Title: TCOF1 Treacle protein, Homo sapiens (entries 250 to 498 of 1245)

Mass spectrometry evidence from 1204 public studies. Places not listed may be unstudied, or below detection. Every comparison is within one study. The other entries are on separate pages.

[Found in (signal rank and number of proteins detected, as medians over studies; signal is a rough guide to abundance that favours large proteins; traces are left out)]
- KM12SM cells	rank 920 of 6700 (1 study)
- MIA PaCa-2 cells	rank 810 of 5100 (13 studies, middle half 440 to 840)
- SeAx cells	rank 670 of 3500 (1 study)
- MDA-MB-468 cells	rank 850 of 5600 (5 studies, 340 to 1700)
- glioma stem cells	rank 960 of 7000 (3 studies, 950 to 3800)
- HBEC3-KT cells	rank 780 of 4600 (1 study)
- MFM223 and MDA-MB-231 cells	rank 960 of 6900 (1 study)
- IGROV1 cells	rank 840 of 5200 (1 study)
- EBC-1 cells	rank 820 of 5000 (2 studies, 810 to 840)
- urothelial tumor cells	rank 720 of 3700 (1 study)
- Huh7 cells	rank 980 of 7000 (12 studies, middle half 760 to 1400)
- PEO1 cells	rank 930 of 6300 (1 study)
- A2780 cells	rank 930 of 6100 (4 studies, 450 to 1100)
- PC-3 cells	rank 950 of 6400 (9 studies, middle half 920 to 1600)
- colon cancer cells	rank 930 of 6100 (1 study)
- HCT116 cells	rank 860 of 5100 (34 studies, middle half 490 to 1000)
- A431 cells	rank 950 of 6200 (4 studies, 210 to 1900)
- DAOY cells	rank 940 of 5900 (2 studies, 570 to 1300)
- naive B cells	rank 700 of 3300 (2 studies, 630 to 760)
- BJ-5ta cells	rank 970 of 6400 (1 study)
- thymus	rank 680 of 3100 (1 study)
- WPMY-1 cells	rank 680 of 3100 (1 study)
- A549 cells (Homo sapiens with Influenza A virus)	rank 1000 of 7100 (4 studies, 160 to 1600)
- HD-MB03 cells	rank 810 of 4300 (2 studies, 690 to 920)
- A-498 cells	rank 900 of 5300 (2 studies, 360 to 1400)
- ARPE-19 cells	rank 1000 of 6600 (2 studies, 490 to 1500)
- H1975 cells	rank 680 of 3000 (1 study)
- neurons	rank 940 of 5800 (1 study)
- Panc-1 cells	rank 910 of 5300 (9 studies, middle half 850 to 1000)
- metastatic tumor	rank 570 of 2100 (1 study)
- VL-17A cells	rank 980 of 6100 (1 study)
- RD cells	rank 1100 of 7700 (2 studies, 600 to 1600)
- TT cells	rank 1100 of 8100 (1 study)
- A1847 cells	rank 830 of 4400 (1 study)
- AML blasts	rank 950 of 5800 (2 studies, 880 to 1000)
- AML cells	rank 960 of 5800 (4 studies, 610 to 1900)
- U2OS cells	rank 870 of 4800 (20 studies, middle half 540 to 1000)
- Jurkat cells	rank 950 of 5600 (19 studies, middle half 620 to 1100)
- ovarian carcinoma	rank 850 of 4400 (1 study)
- BxPC-3 cells	rank 740 of 3300 (3 studies, 620 to 760)
- 143B cells	rank 860 of 4500 (1 study)
- HepG2 cells	rank 1000 of 6000 (20 studies, middle half 690 to 1700)
- T-ALL cells	rank 890 of 4800 (2 studies, 370 to 1400)
- induced neurons	rank 1100 of 6700 (4 studies, 280 to 1700)
- induced regulatory T cells	rank 760 of 3500 (1 study)
- HL-60 cells	rank 900 of 4800 (4 studies, 540 to 1400)
- SW620 cells	rank 1100 of 6500 (5 studies, 190 to 1200)
- ChiPS4 cells	rank 810 of 3900 (1 study)
- lentoid bodies	rank 1200 of 8700 (1 study)
- SCaBER cells	rank 970 of 5400 (1 study)
- HSMM-C3 cells	rank 850 of 4100 (1 study)
- OV81.2 cells	rank 1100 of 7200 (1 study)
- NBL-S cells	rank 830 of 3900 (1 study)
- iPSC-derived cardiomyocyte differentiation culture	rank 880 of 4400 (1 study)
- nasal mucosa	rank 850 of 4000 (1 study)
- RPMI-8226 cells	rank 1100 of 6200 (2 studies, 370 to 1700)
- iPSC-derived myoblasts	rank 1000 of 5700 (1 study)
- Hs 578T cells	rank 1000 of 5600 (2 studies, 560 to 1500)
- peripheral blood leukocytes	rank 860 of 4100 (1 study)
- MM.1S cells	rank 1000 of 5600 (8 studies, middle half 640 to 1200)
- peripheral blood leukemia cells	rank 1000 of 5600 (3 studies, 830 to 1200)
- LPS141 cells	rank 1100 of 6600 (1 study)
- KG-1 cells	rank 1100 of 6000 (1 study)
- OVCAR-8 cells	rank 1100 of 6000 (3 studies, 290 to 1400)
- H441 cells	rank 1200 of 7600 (3 studies, 31 to 1400)
- EGI-1 cells	rank 1000 of 5800 (1 study)
- pancreatic ductal adenocarcinoma cells	rank 520 of 1400 (1 study)
- JHOC-5 cells	rank 1100 of 6900 (2 studies, 1000 to 1300)
- CD3+ T cells	rank 770 of 3100 (1 study)
- A549 cells (Homo sapiens with Severe acute respiratory syndrome coronavirus 2)	rank 890 of 4100 (4 studies, 170 to 1500)
- OE33 cells	rank 950 of 4600 (2 studies, 750 to 1100)
- peripheral blood AML blasts	rank 1000 of 5500 (1 study)
- 22Rv1 cells	rank 1000 of 5100 (9 studies, middle half 550 to 1400)
- MRC-5 cells	rank 970 of 4700 (2 studies, 360 to 1600)
- MDA-MB-231 cells	rank 930 of 4300 (36 studies, middle half 570 to 1100)
- ovarian tumor	rank 1200 of 7300 (3 studies, 880 to 1900)
- pancreatic stellate cells	rank 920 of 4200 (1 study)
- N/TERT keratinocytes	rank 980 of 4700 (1 study)
- UMRC-2 cells	rank 700 of 2400 (1 study)
- Patu-T cells	rank 750 of 2800 (1 study)
- WM-266-4 cells	rank 710 of 2500 (1 study)
- H292 cells	rank 590 of 1700 (1 study)
- THP-1 cells	rank 980 of 4600 (18 studies, middle half 660 to 1500)
- OPM-2 cells	rank 1300 of 8100 (1 study)
- KG-1a cells	rank 1100 of 6000 (1 study)
- double-positive cells	rank 1100 of 5800 (1 study)
- iPS cells	rank 850 of 3400 (5 studies, 310 to 970)
- podocytes	rank 750 of 2700 (2 studies, 560 to 950)
- H1688 cells	rank 680 of 2200 (1 study)
- intrahepatic cholangiocarcinoma cell lines	rank 760 of 2700 (1 study)
- AsPC-1 cells	rank 930 of 4000 (3 studies, 340 to 1100)
- SK-N-BE(2) cells	rank 1200 of 6600 (2 studies, 680 to 1700)
- activated CD4+ T cells	rank 880 of 3400 (1 study)
- HT-29 cells	rank 1300 of 7100 (6 studies, 150 to 2000)
- MCF-7 cells	rank 1000 of 4600 (30 studies, middle half 630 to 1300)
- HSC-6 cells	rank 870 of 3200 (1 study)
- HUVEC-CS cells	rank 1200 of 5900 (1 study)
- regulatory T cells	rank 860 of 3100 (1 study)
- HPAF-II cells	rank 810 of 2700 (3 studies, 520 to 1300)
- MelJuSo cells	rank 1100 of 5000 (2 studies, 600 to 1600)
- SK-OV-3 cells	rank 910 of 3400 (6 studies, 220 to 1900)
- COR-L24 cells	rank 1400 of 8500 (1 study)
- OVSAHO cells	rank 1100 of 5000 (1 study)
- THP-1 cells (Homo sapiens with Semliki Forest virus)	rank 1100 of 4900 (1 study)
- U-87 MG cells	rank 1100 of 5200 (4 studies, 910 to 1700)
- prefrontal cortex	rank 1500 of 8500 (1 study)
- SW1463 cells	rank 1500 of 8600 (1 study)
- NIH:OVCAR-3 cells	rank 1100 of 4900 (1 study)
- acute myeloid leukemia cells	rank 1000 of 4300 (1 study)
- SUIT-2 cells	rank 770 of 2300 (2 studies, 640 to 900)
- RCC4 cells	rank 1300 of 6300 (1 study)
- DU145 cells	rank 1300 of 6200 (2 studies, 1200 to 1300)
- OCI-AML3 cells	rank 1100 of 5100 (2 studies, 550 to 1700)
- telencephalic organoids	rank 1200 of 5900 (1 study)
- iPSC-derived neurons	rank 1300 of 6800 (6 studies, 760 to 2100)
- umbilical vein endothelial cells	rank 1200 of 5400 (5 studies, 550 to 2500)
- ERα-CALUX cells	rank 1100 of 4700 (1 study)
- nasal epithelium ALI culture (Homo sapiens with Severe acute respiratory syndrome coronavirus 2)	rank 1100 of 4300 (1 study)
- H4 neuroglioma cells	rank 950 of 3500 (1 study)
- MEG-01 cells	rank 1400 of 7300 (2 studies, 1200 to 1500)
- neural stem cell spheroids	rank 840 of 2600 (1 study)
- intracellular in epithelial cells (Pseudomonas aeruginosa with Homo sapiens)	rank 1100 of 4200 (1 study)
- CD8+ T cells	rank 800 of 2400 (2 studies, 780 to 820)
- 1411H cells	rank 750 of 2100 (1 study)
- KM12C cells	rank 1400 of 6800 (1 study)
- NT2-D1 cells	rank 1100 of 4800 (1 study)
- HPDE cells	rank 830 of 2500 (1 study)
- LNCaP cells	rank 1300 of 6000 (7 studies, 540 to 2000)
- HEK293T cells (Homo sapiens with Human immunodeficiency virus 1)	rank 470 of 800 (1 study)
- A549 cells (Homo sapiens with Influenza B virus)	rank 1200 of 5300 (1 study)
- SET-2 cells	rank 1300 of 5900 (1 study)
- GAMG cells	rank 1400 of 7000 (2 studies, 560 to 2300)
- H4 cells	rank 1200 of 5100 (1 study)
- SCC61 cells	rank 980 of 3300 (1 study)
- conventional CD4+ T cells	rank 930 of 3000 (1 study)
- Ramos cells	rank 1100 of 4300 (4 studies, 840 to 1600)
- PL45 cells	rank 860 of 2500 (1 study)
- nasal epithelium ALI culture	rank 1100 of 4300 (1 study)
- LS174T cells	rank 1200 of 4700 (2 studies, 1100 to 1300)
- SW48 cells	rank 1000 of 3400 (1 study)
- aortic smooth muscle cells	rank 1300 of 5300 (1 study)
- T cells	rank 1100 of 3700 (7 studies, 550 to 1600)
- prostate cancer organoids	rank 1500 of 7100 (1 study)
- patient-derived tumoroids	rank 1400 of 6600 (1 study)
- P12-ICHIKAWA cells	rank 1000 of 3300 (1 study)
- HGEK-16 gingival keratinocytes (Homo sapiens with Aggregatibacter aphrophilus with Aggregatibacter actinomycetemcomitans)	rank 1000 of 3300 (1 study)
- OCI cells	rank 940 of 2900 (1 study)
- bronchial epithelial cells	rank 1100 of 3700 (3 studies, 100 to 1900)
- esophagus	rank 1400 of 5800 (3 studies, 1100 to 2400)
- brainstem organoids	rank 990 of 3000 (1 study)
- H226 cells	rank 1000 of 3100 (1 study)
- pluripotent stem cell-derived neurons	rank 1200 of 4100 (1 study)
- OECM-1 cells	rank 1500 of 6700 (1 study)
- LM3 cells	rank 1300 of 5300 (1 study)
- liver sinusoidal endothelial cells	rank 1500 of 6800 (1 study)
- H1299 cells	rank 1600 of 7300 (3 studies, 1000 to 3500)
- colon	rank 1200 of 4400 (5 studies, 1100 to 1900)
- A549-ACE2 cells (Homo sapiens with Severe acute respiratory syndrome-related coronavirus)	rank 1400 of 5700 (1 study)
- VM-Cub-1 cells	rank 900 of 2400 (1 study)
- HMy2.C1R cells	rank 1600 of 7700 (1 study)
- SUIT-2.028 cells	rank 770 of 1700 (1 study)
- Ishikawa cells	rank 1400 of 5400 (2 studies, 420 to 2300)
- NCI-H838 cells	rank 1000 of 3100 (1 study)
- HFF-1 cells (Homo sapiens with Human betaherpesvirus 5)	rank 1300 of 5100 (1 study)
- iPSC-derived cardiomyocytes	rank 1400 of 6000 (7 studies, 870 to 2400)
- HEL cells	rank 1400 of 5500 (1 study)
- CD8+ CAR-T cells	rank 1500 of 6400 (1 study)
- leukemic stem/progenitor cells	rank 1700 of 7800 (1 study)
- germinal vesicle oocytes	rank 1500 of 6000 (1 study)
- oral squamous cell carcinoma tissue	rank 780 of 1700 (1 study)
- MOLM-13 cells	rank 1400 of 5800 (3 studies, 720 to 2100)
- mobilized peripheral blood CD34+ cells	rank 1700 of 8300 (1 study)
- ES-2 cells	rank 1300 of 4800 (1 study)
- LN-18 cells	rank 900 of 2300 (1 study)
- U251 cells	rank 1400 of 5400 (3 studies, 1100 to 2300)
- SaOS-2 cells	rank 1600 of 7000 (1 study)
- iPSC-derived microglia	rank 1600 of 6700 (2 studies, 500 to 2600)
- HGEK-16 gingival keratinocytes	rank 1100 of 3100 (1 study)
- synovial fibroblasts	rank 1200 of 4100 (2 studies, 350 to 2100)
- HEK293T cells (Homo sapiens with Human immunodeficiency virus 2)	rank 540 of 820 (1 study)
- bone marrow leukemic blasts	rank 890 of 2200 (1 study)
- tumor pericytes	rank 1400 of 5600 (1 study)
- AC16 cells	rank 1500 of 6500 (2 studies, 1500 to 1600)
- THP-1 macrophages	rank 1300 of 4900 (9 studies, middle half 860 to 1700)
- pancreatic duct-like organoids	rank 1400 of 5200 (2 studies, 630 to 2100)
- NCI-H2030 cells	rank 1400 of 5600 (2 studies, 1000 to 1800)
- AGS cells	rank 1400 of 5300 (3 studies, 1300 to 1500)
- Caki-2 cells	rank 1100 of 3300 (1 study)
- 786-O cells	rank 900 of 2200 (1 study)
- T24 cells	rank 1300 of 4400 (4 studies, 1200 to 2500)
- epidermal keratinocytes	rank 1100 of 3400 (2 studies, 610 to 1700)
- HGEK-16 gingival keratinocytes (Homo sapiens with Aggregatibacter actinomycetemcomitans)	rank 1100 of 3300 (1 study)
- Capan-2 cells	rank 960 of 2400 (3 studies, 590 to 980)
- glioblastoma stem cells	rank 1100 of 2900 (2 studies, 840 to 1300)
- neuroblastoma cells	rank 1000 of 2700 (2 studies, 660 to 1400)
- 2-cell embryo	rank 1500 of 6100 (1 study)
- choroid plexus organoids	rank 1600 of 6300 (1 study)
- PANC-1 and stellate cell co-culture	rank 930 of 2200 (1 study)
- MV4-11 cells	rank 1600 of 6700 (5 studies, 570 to 2800)
- iPSC-derived astrocytes	rank 1700 of 6800 (4 studies, 640 to 2600)
- C1R cells	rank 950 of 2200 (1 study)
- WI-38 cells	rank 1000 of 2500 (1 study)
- HGEK-16 gingival keratinocytes (Homo sapiens with Aggregatibacter aphrophilus)	rank 1200 of 3300 (1 study)
- HPAC cells	rank 1000 of 2400 (3 studies, 290 to 1200)
- pancreas	rank 1600 of 6200 (3 studies, 960 to 2900)
- LUHMES cells	rank 1400 of 4700 (2 studies, 1200 to 1600)
- BT-474 cells	rank 1600 of 5800 (4 studies, 560 to 1800)
- trophoblast stem cells	rank 1500 of 5200 (2 studies, 1100 to 1900)
- intestine	rank 950 of 2200 (1 study)
- dermal lymphatic endothelial cells	rank 1400 of 4600 (1 study)
- PeTa cells	rank 1200 of 3700 (1 study)
- OV231 cells	rank 1700 of 7200 (1 study)
- breast tumor	rank 1400 of 4600 (5 studies, 1100 to 2300)
- ACHN cells	rank 1200 of 3400 (1 study)
- RPTEC/TERT1 cells	rank 1200 of 3300 (2 studies, 1100 to 1300)
- brain organoids (Homo sapiens with Oropouche virus)	rank 1500 of 5200 (1 study)
- hepatic progenitor cells	rank 1200 of 3400 (1 study)
- MKL-1 cells (Homo sapiens with Merkel cell polyomavirus)	rank 1300 of 3900 (1 study)
- medulloblastoma	rank 1800 of 7700 (2 studies, 1600 to 2100)
- diffuse intrinsic pontine glioma cells	rank 1100 of 2600 (1 study)
- HFF-1 cells	rank 1500 of 5400 (3 studies, 1400 to 1700)
- LOUCY cells	rank 1300 of 3600 (1 study)
- embryo	rank 730 of 1200 (1 study)
- Huh1 cells	rank 1600 of 5900 (2 studies, 930 to 2300)
- metastatic pancreatic ductal adenocarcinoma tumor	rank 1800 of 7000 (1 study)
- MOLT-16 cells	rank 1200 of 3400 (1 study)
- cancer-associated fibroblasts	rank 1800 of 6700 (2 studies, 800 to 2700)
- motor cortex	rank 1200 of 3000 (1 study)
- astrocytes (Homo sapiens with Severe acute respiratory syndrome coronavirus 2)	rank 1600 of 5600 (1 study)
- T47D cells	rank 1400 of 4300 (8 studies, middle half 1000 to 1800)
- exocrine pancreas	rank 1600 of 5800 (2 studies, 470 to 2800)
- KARPAS-45 cells	rank 1300 of 3400 (1 study)
- kidney tubulointerstitium	rank 1800 of 6800 (1 study)
- OMM2.5 cells	rank 1300 of 3400 (1 study)
- KURAMOCHI cells	rank 1600 of 5100 (1 study)
- 3D bone model	rank 1300 of 3300 (1 study)
- C-33 A cells	rank 810 of 1400 (1 study)
- MO3.13 cells	rank 910 of 1700 (2 studies, 790 to 1000)
- monocytes	rank 1300 of 3400 (2 studies, 1100 to 1400)
- hepatocyte-like cells	rank 1300 of 3300 (1 study)
- cholangiocytes	rank 1900 of 7500 (1 study)
- trophectoderm stem cells	rank 1200 of 3000 (1 study)
- SCC-25 cells	rank 1300 of 3300 (1 study)
- colorectal tumor	rank 1600 of 5100 (4 studies, 1200 to 1700)
- colorectal cancer organoids	rank 1800 of 6200 (3 studies, 220 to 2400)
- UM-UC-3 cells	rank 1400 of 4100 (2 studies, 810 to 2100)
- NCI-H660 cells	rank 2200 of 9500 (1 study)
- WaGa cells (Homo sapiens with Merkel cell polyomavirus)	rank 1500 of 4200 (1 study)
- proximal tubular epithelial cells	rank 1800 of 6400 (1 study)